**Transcription elongation factor A protein 2 (Tcea2), Rattus norvegicus**

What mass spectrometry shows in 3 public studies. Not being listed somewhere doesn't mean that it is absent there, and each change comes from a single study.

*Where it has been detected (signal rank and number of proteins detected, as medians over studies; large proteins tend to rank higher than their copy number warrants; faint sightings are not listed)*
- testis — #1900 of 4200 (2 studies, 1400 to 2400)
- spermatids — #2400 of 4200 (1 study)
- spermatocytes — #2600 of 4300 (1 study)

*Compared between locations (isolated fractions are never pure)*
- Rattus norvegicus | testis vs liver, both fresh frozen | quantified only in testis frozen (n=4)
- Rattus norvegicus | testis vs kidney | quantified only in testis (n=4)